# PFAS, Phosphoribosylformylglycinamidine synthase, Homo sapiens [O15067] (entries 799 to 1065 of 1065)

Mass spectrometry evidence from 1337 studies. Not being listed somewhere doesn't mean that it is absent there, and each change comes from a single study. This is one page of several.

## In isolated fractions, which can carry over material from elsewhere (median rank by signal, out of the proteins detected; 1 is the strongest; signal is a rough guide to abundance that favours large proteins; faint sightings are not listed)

- HEK293T cells, extracellular vesicles — no. 360 of 2100 (3 studies, 350 to 620)
- HBEC34-KT cells, culture medium — no. 560 of 5000 (1 study)
- HEK293F cells, cytoplasm — no. 620 of 5700 (1 study)
- LoVo cells, extracellular vesicles — no. 370 of 2000 (1 study)
- HEK293T cells, microsomes — no. 670 of 6400 (1 study)
- HEK293 cells, culture medium — no. 370 of 1900 (2 studies, 350 to 390)
- induced pluripotent stem cells, culture medium — no. 340 of 1600 (1 study)
- Huh7 cells, culture medium — no. 320 of 1400 (1 study)
- retina, lysis buffer extract — no. 580 of 4400 (1 study)
- HEK293T cells, culture medium — no. 350 of 1600 (1 study)
- H522 cells, culture medium — no. 320 of 1300 (1 study)
- MDS-L cells, nucleus — no. 450 of 2400 (1 study)
- LoVo cells, culture medium — no. 440 of 2100 (1 study)
- HD-MB03 cells, nucleus — no. 440 of 2200 (1 study)
- HCT116 cells, cytoplasm — no. 530 of 3000 (2 studies, 510 to 540)
- primary NK cells, extracellular vesicles — no. 400 of 1700 (1 study)
- HCT116 cells, culture medium — no. 480 of 2400 (1 study)
- HEK293T cells, REEP5-positive ER membrane vesicles — no. 600 of 3700 (1 study)
- lung cancer cell lines, culture medium — no. 640 of 4100 (1 study)
- Expi293F cells, extracellular vesicles — no. 560 of 2900 (1 study)
- A549 cells, culture medium — no. 560 of 2900 (2 studies, 410 to 720)
- C-33 A cells, cytoplasm — no. 520 of 2300 (1 study)
- SW480 cells, culture medium — no. 660 of 3700 (2 studies, 620 to 710)
- MOLM-14 cells, extracellular vesicles — no. 590 of 2800 (1 study)
- IMR-90 cells, insoluble fraction — no. 950 of 7300 (1 study)
- cancer-associated fibroblasts, culture medium — no. 720 of 4100 (1 study)
- MIA PaCa-2 cells, culture medium — no. 570 of 2600 (2 studies, 480 to 660)
- A549 cells, late endosomes (Homo sapiens with Influenza A virus) — no. 980 of 7200 (1 study)
- pancreatic ductal adenocarcinoma cells, secretome — no. 640 of 3100 (1 study)
- colorectal cancer cell lines, culture medium — no. 740 of 4100 (1 study)
- THP-1 cells, culture medium — no. 520 of 2000 (1 study)
- kidney organoids, cellular fraction — no. 760 of 4100 (1 study)
- LAPC-4 cells, extracellular vesicles — no. 900 of 5600 (1 study)
- HEK293F cells, cytosol — no. 660 of 2900 (1 study)
- iPSC-derived astrocytes, extracellular vesicles — no. 760 of 3600 (1 study)
- iPSC-derived astrocytes, extracellular vesicles (Homo sapiens with JC polyomavirus) — no. 760 of 3600 (1 study)
- iPSC-derived motor neurons, synaptosomes — no. 740 of 3300 (1 study)
- apoptotic bodies, extracellular vesicles — no. 630 of 2200 (1 study)
- SU-DHL-5 cells, chromatin — no. 780 of 3400 (1 study)
- MDA-MB-468 cells, culture medium — no. 660 of 2400 (1 study)
- fetal cortex cerebroids, cellular CHAPS-soluble fraction — no. 700 of 2700 (1 study)
- neuroblastoma xenograft, plasma membrane — no. 780 of 3300 (1 study)
- HEK293 cells, nucleoplasm — no. 810 of 3400 (1 study)
- MDA-MB-231 cells, cytosol — no. 910 of 4200 (1 study)
- pancreatic cancer cell lines, culture medium — no. 910 of 4100 (1 study)
- LNCaP cells, extracellular vesicles — no. 900 of 3800 (1 study)
- HUVEC, culture medium — no. 810 of 3100 (1 study)
- NGP cells, plasma membrane — no. 1100 of 5500 (1 study)
- KM12L4a cells, culture medium — no. 800 of 2700 (1 study)
- AMO-1 cells, cell surface — no. 900 of 3300 (1 study)
- IMR-90 cells, soluble fraction — no. 1300 of 7100 (1 study)
- pancreatic cancer cell lines, cell surface — no. 970 of 3600 (1 study)
- iPSC-derived astrocytes, culture medium — no. 910 of 3100 (1 study)
- A549 cells, early endosomes (Homo sapiens with Influenza A virus) — no. 1400 of 7400 (1 study)
- BEAS-2B cells, cytoplasm — no. 1100 of 3800 (1 study)
- engineered vascular tissue, soluble extract — no. 1600 of 8100 (1 study)
- engineered vascular tissue, ECM-enriched extract (guanidine) — no. 1700 of 7800 (1 study)
- angular gyrus, sarkosyl-insoluble fraction — no. 1800 of 7500 (1 study)
- foreskin fibroblasts, cytoplasm — no. 1700 of 5900 (1 study)

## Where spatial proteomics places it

- cytosol — U2OS cells, NCI-H2009 cells, Flp-In 293 cells, HEK293 cells, SGBS adipocytes, SGBS preadipocytes, iNeurons, iPSC-CMs, CFBE41o- cells, A549 cells

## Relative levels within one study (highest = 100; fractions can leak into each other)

- haematopoietic and lymphoid cancer cell lines 100, soft tissue cancer cell lines 60, liver cancer cell lines 50, pleura cancer cell lines 49, down to upper aerodigestive tract cancer cell lines 25
- fractions of HEK293 cells: cytosol 100, whole 60, plasma membrane 28, crude membranes 17
- BT-549 cells 100, SK-BR-3 cells 70, MCF7 cells 68, LCC2 cells 61, down to HCC70 cells 47
- CAL-51 cells 100, MDA-MB-157 cells 56, HCC1143 cells 54, BT-20 cells 51, down to HCC1419 cells 41
- BT-549 cells 100, MDA-MB-231 cells 51, HCC1937 cells 38, HCC1599 cells 37, down to MDA-MB-453 cells 35
- induced pluripotent stem cells 100, neural progenitor cells 33, cortical neurons 8
- induced pluripotent stem cells 100, embryoid bodies 82, foreskin fibroblasts 46
- induced pluripotent stem cells 100, RKO cells 69, HT-29 cells 42
- ACHN cells 100, A-498 cells 57, Caki-2 cells 52, ECRF24 cells 49, down to Caki-1 cells 46
- KOPN-8 cells cell surface 100, REH cells cell surface 83, BV-173 cells cell surface 79, SEM cells cell surface 73, down to BEL-1 cells cell surface 43
- SD-1 cells 100, SIG-M5 cells 99, RS4;11 cells 84, U-937 cells 82, down to MM6 cells 29
- A375 cells 100, SH-4 cells 66, SK-MEL-3 cells 56, RPMI-7951 cells 45, down to SK-MEL-1 cells 38
- COR-L24 cells 100, TT cells 57, KYSE-270 cells 57, SU.86.86 cells 29
- 2102Ep cells 100, embryonic stem cells 49, foreskin fibroblasts 23
- HEK293T cells 100, Jurkat cells 67, SK-N-AS cells 41, CAL-33 cells 16
- HEK293T cells 100, U2OS cells 65, RPE1 cells 64, HCT116 cells 38
- HuH-1 cells 100, PH5CH hepatocytes 99, HLF cells 92, HLE cells 76, down to SNU-387 cells 36
- NCI-H1975 cells 100, BLM cells 74, NCI-H2030 cells 73, K562 cells 67, down to A431 cells 28
- MIA PaCa-2 cells 100, PANC-1 cells 86, AsPC-1 cells 83, SW1990 cells 60, down to HPAC cells 38
- A549 cells 100, RKO cells 97, K562 cells 91, HepG2 cells 86, down to LNCaP cells 22
- PH5CM-LTb1 cells 100, HuH-1 cells 91, PH5CH-LTm cells 90, PH5CH cells 89, down to SNU-387 cells 32
- NCI-H1975 cells culture medium 100, NCI-H23 cells culture medium 93, NCI-H1437 cells culture medium 47
- GIN28 cells membranes 100, astrocytes membranes 78, GIN8 cells membranes 58, GIN31 cells membranes 47
- KURAMOCHI cells 100, ES-2 cells 98, IGROV1 cells 89, A2780 cells 82, down to CaOV3 cells 17
- fractions of neural stem cells: cytosol 100, whole 88, nucleus 18
- BT-549 cells 100, MDA-MB-231 cells 39, MCF10A cells 36

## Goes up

- primary B cells isolated from human peripheral blood and cultured | EBV infection (2 days) vs uninfected | 1.4× (n=3)
- primary B cells isolated from human peripheral blood and cultured | EBV infection (4 days) vs uninfected | 1.7× (n=3)
- primary B cells isolated from human peripheral blood and cultured | EBV infection (7 days) vs uninfected | 1.7× (n=3)
- primary B cells isolated from human peripheral blood and cultured | EBV infection (14 days) vs uninfected | 1.5× (n=3)
- human BT-549 breast cancer cells vs human MCF-10A breast epithelial cells | BT-549 triple-negative breast cancer cells vs non-tumorigenic MCF-10A cells | 2.8× (n=9)
- human Calu-3 cells | SARS-CoV-2 infection (24 h) vs mock | 1.5× (n=3)
- conditioned medium of human H1299 leader subpopulation cells vs conditioned medium of human H1299 follower subpopulation cells | leader vs follower subpopulation | 2.6× (n=4)
- conditioned medium of human DiFi colorectal cancer cells | 3D bioreactor vs 2D plate culture, supermeres | 2.8× (n=3)
- urea-soluble insoluble fraction of human HEK293 cells transfected with huntingtin exon 1 constructs | Httex1 72Q-GFP vs GFP alone | 3.2× (n=3)
- hepatic progenitor cells (day 9 of differentiation) derived from human embryonic stem cells | HNF4A DNA-binding domain deletion vs wild type, at day 9 | 1.6× (n=4)
- human induced pluripotent stem cells 201B7 vs human dermal fibroblasts HDF1388 in culture | iPSC 201B7 vs parental dermal fibroblasts | 4.3× (n=3)
- human pluripotent stem cell-derived 2D cardiomyocytes | MYC-CCNT1 modRNA vs mock transfection, 48 h | 1.5×
- human K029A melanoma cells | chronic BRAF-inhibitor resistant vs parental, both DMSO-treated | 3.4× (n=3)
- lysosomes isolated by Lyso-IP from human K562 CRISPRi cells (total lysosomal extract) | ATP6V1E1 knockdown vs non-targeting control | 1.4× (n=3)
- FACS-sorted green-labelled human M1B26 cells (transformed MCF10A derivative) vs FACS-sorted red-labelled human MCF10A breast epithelial cells | transformed M1B26 cells vs MCF10A cells | 1.7× (n=5)
- conditioned medium of immortalized Duchenne muscular dystrophy human myotubes | TGFb1 (20 ng/ml, 5 h) vs untreated, both with SETDB1 knockdown | 2.1× (n=3)
- formalin-fixed paraffin-embedded pancreas tissue from people | acinar cell carcinoma vs normal | 1.6× (n=9)
- formalin-fixed paraffin-embedded pancreas tissue from people | pancreatoblastoma vs normal | 2.1× (n=9)
- human RD embryonal rhabdomyosarcoma cells | STAU1 knockdown vs control | 1.6× (n=3)
- human induced pluripotent stem cell-derived retinal pigment epithelium monolayers | 48 h after enzymatic dissociation vs undissociated monolayer | 1.4× (n=3)
- full-thickness skin biopsies from leg wounds of healthy older adults | 2 days after wounding vs 1 day after wounding | 1.4× (n=14)
- human SNU475 hepatocarcinoma cells | PRDX6 knockout vs wild type | 1.8× (n=4)
- sonicate fluid from arthroplasty components removed at revision surgery from people | periprosthetic joint infection vs non-infectious arthroplasty failure | 1.9× (n=24)
- human SW620 colorectal adenocarcinoma cells vs human SW480 colorectal adenocarcinoma cells | SW620 vs SW480 cells | 1.6× (n=3)
- post-mortem middle temporal lobe grey matter from human donors | early-onset Alzheimer's disease vs age-matched cognitively unimpaired younger controls | 2.2× (n=11)
- culture supernatant of human THP-1 cells | TNF plus cycloheximide (24 h) vs before treatment | 1.6× (n=4)
- tissue-engineered human veins | reconditioning with whole blood vs decellularized | 1.8× (n=15)

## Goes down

- human A673 Ewing sarcoma cells | 3D culture vs 2D adherent culture, control shGFP cells | 1.3× (n=3)
- human ASC/TERT1 adipose-derived mesenchymal stem cells carrying an empty vector | osteogenic induction for 14 days vs growth medium (day 0), mock control cells | 1.8× (n=3)
- human ASC/TERT1 adipose-derived mesenchymal stem cells carrying a control shRNA vector | osteogenic induction for 14 days vs growth medium (day 0), control shRNA cells | 1.7× (n=3)
- cortical neurons differentiated from human induced pluripotent stem cells vs neural progenitor cells differentiated from human induced pluripotent stem cells | neurons vs neural progenitor cells | 3.8× (n=6)
- 10-week cortical organoids differentiated from human induced pluripotent stem cells vs human induced pluripotent stem cells (UCLiOO017-A-1 line) | cortical organoids (IDMA medium) vs undifferentiated iPSCs | 4.7× (n=3)
- 10-week cortical organoids differentiated from human induced pluripotent stem cells vs human induced pluripotent stem cells (UCLiOO017-A-1 line) | cortical organoids (BrainPhys medium) vs undifferentiated iPSCs | 6× (n=3)
- cultured human cells | STM METTL3 inhibitor vs DMSO | 1.3× (n=4)
- human neocortex-derived neuroepithelial stem cell cultures | 120 days of differentiation vs undifferentiated stem cells | 2.7× (n=2)
- embryoid bodies differentiated from human HS980 embryonic stem cells vs human HS980 embryonic stem cells | embryoid body differentiation vs undifferentiated stem cells | 1.4× (n=3)
- esophageal biopsies from humans | Barrett's esophagus vs normal esophagus | 2.8× (n=5)
- human GSC456 glioblastoma stem cells | YRDC knockdown vs control knockdown, both in high threonine medium | 1.4× (n=4)
- human HEK293 cells | formalin fixation vs fresh-frozen, 120 min heat incubation | 2.4× (n=4)
- human HEK293 cells | COX6B1 knockout vs wild type | 1.6× (n=3)
- human HEK293T cells | chronic heat stress 39 °C for 1 day vs 37 °C, wild type | 1.6× (n=3)
- human HEK293T cells | chronic heat stress 39 °C for 4 days vs 37 °C, wild type | 1.8× (n=3)
- human HEK293T cells | chronic heat stress 39 °C for 4 days vs 37 °C, Hsp90α knockout | 1.6× (n=3)
- human HEK293T cells | cPDS vs untreated | 1.6× (n=5)
- human HEK293T cells | NDUFB10 knockout vs wild type | 1.6× (n=3)
- human HFFF-TERT fibroblasts | MG132 (from 2 h after infection) vs no MG132, in vaccinia virus infection at 12 h | 1.4× (n=3)
- human HL-60 cells | ATRA (10 µM, 72 h) vs no ATRA, wild type | 4.2× (n=2)
- human HMC3 microglial cells | narciclasine (24 h) vs DMSO | 1.5× (n=3)
- human HMC3 microglial cells | Torin2 (24 h) vs DMSO | 1.6× (n=3)
- human HT-1080 fibrosarcoma cells | miR-940 overexpression vs control pre-miR transfection | 1.6× (n=4)
- human hTERT RPE-1 retinal pigment epithelial cells | ionizing radiation-induced senescence vs proliferating cells | 2.4× (n=4)
- NP-40-insoluble fraction of human IMR90 lung fibroblasts | replicative senescent vs proliferative | 1.7× (n=4)
- NP-40-insoluble fraction of human IMR90 lung fibroblasts | replicative senescent vs proliferative, both ATP-supplemented | 1.5× (n=4)
- NP-40-soluble fraction of human IMR90 lung fibroblasts | replicative senescent vs proliferative, both ATP-supplemented | 1.5× (n=4)
- proliferative early-passage human IMR90 lung fibroblasts | Inflachromene (5 days) vs untreated | 1.9× (n=3)
- proliferative early-passage human IMR90 lung fibroblasts | DMAG-17 (3 days) vs untreated | 1.5× (n=3)
- induced hepatocytes differentiated from human iPSCs in culture vs human induced pluripotent stem cells | induced hepatocytes vs iPSCs, both control | 6.9× (n=5)
- human hiPSC-derived Ngn2-induced neurons vs human hiPSCs | Ngn2-induced neurons (18 days) vs hiPSCs | 3.1× (n=2)
- H9 human embryonic stem cells differentiating into induced neurons by NGN2 induction | day 2 vs day 0 of neuronal differentiation | 1.5× (n=2)
- H9 human embryonic stem cells differentiating into induced neurons by NGN2 induction | day 4 vs day 0 of neuronal differentiation | 1.7× (n=2)
- H9 human embryonic stem cells differentiating into induced neurons by NGN2 induction | day 6 vs day 0 of neuronal differentiation | 1.9× (n=2)
- H9 human embryonic stem cells differentiating into induced neurons by NGN2 induction | day 8 vs day 0 of neuronal differentiation | 1.8× (n=2); this study has 2 more such comparisons
- human iPSC-derived NGN2-induced glial-free excitatory neurons (igNeurons) differentiated from iPSCs | 9 days of differentiation vs undifferentiated iPSCs | 2.6× (n=3)
- human iPSC-derived NGN2-induced glial-free excitatory neurons (igNeurons) differentiated from iPSCs | day 40 neurons vs undifferentiated iPSCs | 6.1× (n=3)
- human iPSC-derived cells carrying doxycycline-inducible NGN2, cultured feeder-free | day 7 of neuronal induction vs undifferentiated iPSCs | 1.6× (n=3)
- human iPSC-derived cells carrying doxycycline-inducible NGN2, cultured feeder-free | day 14 of neuronal induction vs undifferentiated iPSCs | 2.1× (n=3)
- human iPSC-derived cardiomyocytes | day 60 vs day 5 of maturation, wild type | 1.9× (n=3)
- human iPSC-derived cardiomyocytes | day 60 vs day 5 of maturation, cTnC D65A mutant | 1.7× (n=3)
- human iPSC-derived endothelial cells vs human induced pluripotent stem cells | iPSC-derived endothelial cells (day 21) vs undifferentiated iPSCs | 2.3× (n=3)
- human induced pluripotent stem cells differentiated into keratinocytes in culture | day 17 of differentiation vs day 0 | 2.8× (n=5)
- human KOLF2.1J iPSCs differentiated into neurons in culture | day 3 of neuronal differentiation vs undifferentiated iPSCs | 1.5× (n=5)
- human KOLF2.1J iPSCs differentiated into neurons in culture | day 7 of neuronal differentiation vs undifferentiated iPSCs | 2.5× (n=5)
- human KOLF2.1J iPSCs differentiated into neurons in culture | day 10 of neuronal differentiation vs undifferentiated iPSCs | 2.2× (n=5)
- human KOLF2.1J iPSCs differentiated into neurons in culture | day 14 of neuronal differentiation vs undifferentiated iPSCs | 2.3× (n=5); this study has 2 more such comparisons
- human NGN3-inducible iPSC-derived neurons (NGN3m line) differentiated in culture | day 5 vs day 0 of doxycycline-induced NGN3 differentiation | 1.9× (n=3)
- human NGN3-inducible iPSC-derived neurons (NGN3m line) differentiated in culture | day 5 vs day 3 of doxycycline-induced NGN3 differentiation | 2.1× (n=3)
- human Ff-I01 iPSCs differentiated into hepatocyte-like cells in 2D culture | day 4 of differentiation vs day 0 iPSCs | 1.6× (n=2)
- human Ff-I01 iPSCs differentiated into hepatocyte-like cells in 2D culture | day 7 of differentiation vs day 0 iPSCs | 4.3× (n=3)
- human Ff-I01 iPSCs differentiated into hepatocyte-like cells in 2D culture | day 9 of differentiation vs day 0 iPSCs | 4.7× (n=3)
- human Ff-I01 iPSCs differentiated into hepatocyte-like cells in 2D culture | day 11 of differentiation vs day 0 iPSCs | 6.2× (n=3); this study has 3 more such comparisons
- human jejunal enteroids derived from adult stem cells | apical-out suspension culture vs Matrigel culture, both in differentiation medium for 6 days | 2.4× (n=4)
- human LNCaP cells grown in charcoal-stripped serum medium | 10 nM R1881 vs ethanol vehicle | 1.5× (n=3)
- human LUHMES cells differentiated towards neurons in culture | day 15 of differentiation vs day 0, wild type | 2.8× (n=3)
- monocyte-derived myeloid cells from healthy human blood donors vs monocytes from healthy human blood donors | M1 macrophages vs monocytes | 1.6× (n=3)
- human MCF7 breast cancer cells | long-term estrogen-deprived (LTED) vs parental, both serum-starved and unstimulated | 1.8× (n=3)
- human MCF7 breast cancer cells | long-term estrogen-deprived (LTED) cells in their own estrogen-free medium vs parental cells in normal medium | 2.2× (n=3)
- human MCF7 breast cancer cells | long-term estrogen deprivation vs parental regular medium | 1.9× (n=3)
- human MDA-MB-231 breast cancer cells | palbociclib (7 days) vs DMSO, in serum-containing medium | 2× (n=2)
- human MDA-MB-231 breast cancer cells | palbociclib (7 days) vs DMSO, serum-free medium for the last 24 h | 1.6× (n=3)
- serum-free culture medium of human MDA-MB-231 breast cancer cells | palbociclib (7 days) vs DMSO | 1.3× (n=3)
- neural progenitor cells differentiated from human induced pluripotent stem cells vs human induced pluripotent stem cells | neural progenitor cells vs pluripotent stem cells | 2.8× (n=6)
- 3D neural stem cell spheroids derived from human SBAD2 iPSCs by neural induction vs human SBAD2 induced pluripotent stem cells | day 21 neural stem cells vs day 0 iPSCs | 1.5× (n=5)
- formalin-fixed paraffin-embedded pancreas tissue from people | pancreatic ductal adenocarcinoma vs normal | 2× (n=9)
- pancreatic cells differentiated in vitro from human embryonic stem cell line HUES8 | day 59 duct-like organoids vs day 13 pancreatic progenitors | 1.5× (n=3)
- human PaTu-8902 pancreatic cancer cells | 500 nM brequinar (7 days) vs DMSO | 1.4× (n=3)
- human ReNcell neural stem cells differentiated into neurons | day 3 vs day 0 of neuronal induction, 2D culture | 1.4× (n=2)
- human ReNcell neural stem cells differentiated into neurons | day 8 vs day 0 of neuronal induction, 2D culture | 1.6× (n=2)
- human ReNcell neural stem cells differentiated into neurons | day 18 vs day 0 of neuronal induction, 2D culture | 1.6× (n=2)
- human ReNcell neural stem cells differentiated into neurons | day 8 vs day 0 of neuronal induction, 3D culture | 1.5× (n=2)
- human ReNcell neural stem cells differentiated into neurons | day 18 vs day 0 of neuronal induction, 3D culture | 2.1× (n=2)
- human RPE1 cells arrested in G1 with palbociclib | palbociclib 6 days vs 2 days | 1.4× (n=3)
- human SH-SY5Y neuroblastoma cells | differentiated vs undifferentiated, wild type | 2× (n=3)
- human SH-SY5Y neuroblastoma cells | retinoic acid in 10% FBS for 6 days vs undifferentiated | 2.2× (n=3)
- human SH-SY5Y neuroblastoma cells | retinoic acid then retinoic acid plus TPA in 10% FBS for 6 days vs undifferentiated | 1.9× (n=3)
- human SH-SY5Y neuroblastoma cells | retinoic acid in 3% FBS for 6 days vs undifferentiated | 1.6× (n=3)
- human SH-SY5Y neuroblastoma cells | retinoic acid then retinoic acid plus TPA in 3% FBS for 6 days vs undifferentiated | 1.6× (n=3)
- human SW620 colorectal cancer cells | oxaliplatin vs untreated, both with OGT knockdown | 2.1× (n=3)
- undifferentiated human THP-1 monocytic cells | 20 nm ammonium gold nanoparticles (15 µg/mL, 24 h) vs untreated | 1.6× (n=3)
- PMA-differentiated human THP-1 macrophages vs human THP-1 cells | PMA-differentiated M0 macrophages vs undifferentiated THP-1 monocytes | 1.6× (n=3)
- human naive pluripotent stem cells differentiated in 2D culture toward trophectoderm | 2% DMSO vs N2B27 medium without DMSO | 1.8×
- human WI-38 fibroblast cells | aging vs control | 4.1×

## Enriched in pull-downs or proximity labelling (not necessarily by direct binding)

- anti-FLAG pull-downs from human 293GP cells | FLAG-RSK3 pull-down vs empty FLAG vector pull-down | quantified only in FLAG-RSK3 (n=3)
- streptavidin pull-downs of biotinylated proteins from human cells with doxycycline-inducible TurboID fusions | RAF1-TurboID vs GFP-TurboID, both in full medium | 2.3× (n=3)
- streptavidin pull-downs of biotinylated proteins from human cells with doxycycline-inducible TurboID fusions | RAF1-TurboID vs GFP-TurboID, both serum starved for 20 h | 2.2× (n=3)
- streptavidin pull-downs of biotinylated proteins from human cells with doxycycline-inducible TurboID fusions | RAF1 K375M-TurboID vs GFP-TurboID, both in full medium | 3.4× (n=3)
- streptavidin pull-downs of biotinylated proteins from human cells with doxycycline-inducible TurboID fusions | RAF1 K375M-TurboID vs GFP-TurboID, both serum starved for 20 h | 4.4× (n=3); this study has 4 more such comparisons
- streptavidin pull-downs of BioID-labelled proteins from human Flp-In T-REx 293 cells | PIH1D1 BioID vs EGFP BioID, with FBS | 4.2× (n=3)
- streptavidin pull-downs of BioID-labelled proteins from human Flp-In T-REx 293 cells | PIH1D1 BioID vs EGFP BioID, starvation | 3.8× (n=3)
- streptavidin pull-downs of BioID-labelled proteins from human Flp-In T-REx 293 cells | RPAP3 BioID vs EGFP BioID, with FBS | 2.5× (n=3)
- streptavidin pull-downs of BioID-labelled proteins from human Flp-In T-REx 293 cells | RPAP3 BioID vs EGFP BioID, starvation | 2.7× (n=3); this study has 2 more such comparisons
- BioID proximity-labeling pull-downs from human Flp-In T-REx 293 cells | BirA-ADAR1 p110 vs BirA-GFP, untreated | 2.4× (n=3)
- BioID proximity-labeling pull-downs from human Flp-In T-REx 293 cells | BirA-ADAR1 p110 vs BirA-GFP, both interferon alpha 2a treated | quantified only in p110 IFN (n=3)
- BioID proximity-labeling pull-downs from human Flp-In T-REx 293 cells | BirA-ADAR1 p110 EAA mutant vs BirA-GFP, untreated | 2.1× (n=3)
- BioID proximity-labeling pull-downs from human Flp-In T-REx 293 cells | BirA-ADAR1 p110 EAA mutant vs BirA-GFP, both interferon alpha 2a treated | quantified only in p110 EAA IFN (n=3); this study has 2 more such comparisons
- anti-Strep pull-downs from human HEK293 Flp-In T-REx cells inducibly expressing SH-tagged bait | SH-SZT2 pull-down (starved) vs SH-GFP pull-down | 16× (n=6)
- streptavidin pull-downs of probe-labeled proteins from HEK293 cell lysate | 10 µM P2:9 probe vs DMSO without probe | 2× (n=4, technical repeats)
- anti-HA immunoprecipitates from human HEK293 Flp-In T-REx FAM136A knockout cells grown on glucose | HA-CCDC127 pull-down vs mock, both in FAM136A knockout cells | 3× (n=4)
- Halo-tag affinity purifications from transiently transfected human 293T cells | Halo-SAP25 1-200 pull-down vs Halo alone | quantified only in SAP25 1-200 (n=2)
- anti-GFP pull-downs from human HEK293T cells transiently expressing GFP-fusion proteins | GFP-TRIB2 pull-down vs GFP alone | quantified only in TRIB2 (n=3)
- anti-FLAG pull-downs from human HEK293T cells transfected with FLAG-tagged YARS1 vs anti-FLAG pull-downs from human HEK293T cells transfected with FLAG tag only | FLAG-YARS1 pull-down vs FLAG tag alone | quantified only in FLAG-YARS1 (n=3)
- pull-downs of SFB-tagged proteins from human HEK293T cells | SFB-FAM134B pull-down vs SFB-empty pull-down, both with non-targeting siRNA | 2.6× (n=3)
- anti-HA pull-downs from human HEK293T AIFM1 knockout cells | AIFM1-HA pull-down vs mock | 4.1× (n=4)
- streptavidin pull-downs of cell-surface proximity-labelled human MEL562 melanoma cells | TLR7 probe vs IgG control | 12× (n=3)
- StcE E447D mucin pull-downs from human OVCAR-3 ovarian cancer cell lysate vs human OVCAR-3 ovarian cancer cell lysate | StcE E447D pull-down vs unenriched lysate | 12× (n=3)
- anti-HA pull-downs from human SH-SY5Y cells stably expressing HA-FLAG-tagged proteins | HA-FLAG-CCNF pull-down vs HA-FLAG-TBC1D7 pull-down | 2.9× (n=3)

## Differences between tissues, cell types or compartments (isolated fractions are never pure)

- Homo sapiens | embryonal carcinoma cells vs foreskin fibroblasts | 4.8× higher (n=3)
- Homo sapiens A549 cells | late vs early endosomes, infected without amphotericin B | 1.7× higher (n=3)
- extracellular vesicles isolated by density gradient from postmortem brain tissue of individuals with Alzheimer's disease | density fraction 4 (endo-lysosomal-enriched EVs) vs fraction 1 (plasma membrane-enriched EVs) | 2.1× lower (n=8)
- Homo sapiens CD4+ T cells | nucleus vs cytosol, resting cells | 3× lower (n=3)
- Homo sapiens CD4+ T cells | membrane/organelle fraction vs cytosol, resting cells | 2.8× lower (n=3)
- cortical brain tissue of healthy adult humans | isolated cerebral vessels vs bulk cortical tissue | 11× lower (n=4)
- Homo sapiens cultured cells | nucleus vs cytoplasm in mock-infected cells | 13× lower (n=4)
- Homo sapiens | cultured fibroblasts vs cultured keratinocytes | 3.4× higher (n=5)
- conditioned medium of human DiFi colorectal cancer cells | exomeres vs extracellular vesicle pellet, 2D culture | 3.7× higher (n=3)
- conditioned medium of human DiFi colorectal cancer cells | exomeres vs extracellular vesicle pellet, 3D culture | 3.8× higher (n=3)
- conditioned medium of human DiFi colorectal cancer cells | supermeres vs extracellular vesicle pellet, 3D culture | 2.2× higher (n=3)
- Homo sapiens | embryonic stem cells vs foreskin fibroblasts | 2.1× higher (n=3)
- Homo sapiens | fibroblasts vs embryonic stem cells | 3.9× lower (n=3)
- Homo sapiens | fibroblasts vs iPSCs | 2.2× lower (n=3)
- Homo sapiens | foreskin fibroblasts vs H9 embryonic stem cells | 1.5× lower (n=3)
- Homo sapiens | foreskin fibroblasts vs HS980 embryonic stem cells | 1.7× lower (n=3)
- Homo sapiens foreskin fibroblasts | nuclear vs cytoplasmic fraction, mock-infected | 5.3× lower (n=3)
- Homo sapiens | HCT116 vs HCT15 cells, both with BSA vehicle | 2.1× lower (n=6)
- Homo sapiens HEK293F cells | nuclear fraction vs cytoplasmic fraction | 7.6× lower (n=4)
- Homo sapiens | HT-29 cells vs iPSCs | 2.4× lower (n=3)
- Homo sapiens | Huh-7 Lunet hepatoma cells vs HEK293 cells | 4.8× lower (n=4)
- Homo sapiens | HUVECs vs iPSCs | 1.7× lower (n=3)
- Homo sapiens | KURAMOCHI vs OVSAHO cells | 3× higher (n=6)
- Homo sapiens | KURAMOCHI vs NIHOVCAR3 cells | 5.1× higher (n=6)
- Homo sapiens | KURAMOCHI vs CAOV3 cells | 5.9× higher (n=6)
- Homo sapiens | liver sinusoidal endothelial cells vs hepatocytes | 7.1× higher (n=3)
- Homo sapiens | MCF-7 vs HEK293 cells | 4.1× lower (n=3)
- extracellular vesicles from human MDA-MB-231 breast cancer cells | MoVes vs small EVs | 1.6× higher (n=3)
- human neural stem cells | nucleus vs whole cell input | 3.8× lower (n=4)
- human neural stem cells | nucleus vs cytosol | 4.8× lower (n=4)
- Homo sapiens | hSYN1::dTomato+ neurons vs SOX2::EGFP+ progenitors at day 40 | 1.4× lower (n=3)
- Homo sapiens | stroma vs tumor epithelium | 2× higher (n=15)
- Homo sapiens | RKO cells vs iPSCs | 1.4× lower (n=3)
- human SW480 colorectal cancer cells | small extracellular vesicles vs cell lysate | 18× lower (n=3)
- human SW480 colorectal cancer cells | large extracellular vesicles vs cell lysate | 15× lower (n=3)
- human SW480 colorectal cancer cells | small membrane-bound remnants vs cell lysate | 9× lower (n=3)
- human SW620 colorectal cancer cells | small extracellular vesicles vs cell lysate | 14× lower (n=3)
- human SW620 colorectal cancer cells | large extracellular vesicles vs cell lysate | 4.3× lower (n=3)
- human SW620 colorectal cancer cells | small membrane-bound remnants vs cell lysate | 3.4× lower (n=3)
- Homo sapiens trophectoderm stem cells | extruded nanovesicles vs whole cell lysate | 3.7× lower (n=5)

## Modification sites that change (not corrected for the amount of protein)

- K677 acetylation (O15067): human HAP1 cells | HDAC3 knockout with catalytically inactive HDAC3 vs wild type | 1.7× lower (n=3)
- K683 acetylation (O15067): human HAP1 cells | HDAC3 knockout with catalytically inactive HDAC3 vs wild type | 1.5× lower (n=3)
- S215 phosphorylation (O15067): human ACHN kidney cancer cells with RICTOR shRNA vs human ACHN kidney cancer cells with scrambled shRNA | RICTOR shRNA vs scrambled shRNA, both not irradiated | 3.3× higher (n=4)
- S569 phosphorylation (O15067): human OVCAR5 ovarian cancer cells | cisplatin for 24 h vs untreated, V5 control cells | 2.6× higher (n=4)
- S893 phosphorylation (O15067): human DLD-1 cells | 10% serum (10 min) vs untreated | 2.5× lower (n=4)
- Y538 phosphotyrosine (O15067): human TMD8 lymphoma cells expressing BTK | pirtobrutinib vs DMSO in BTK L528W cells | 1.9× lower (n=3)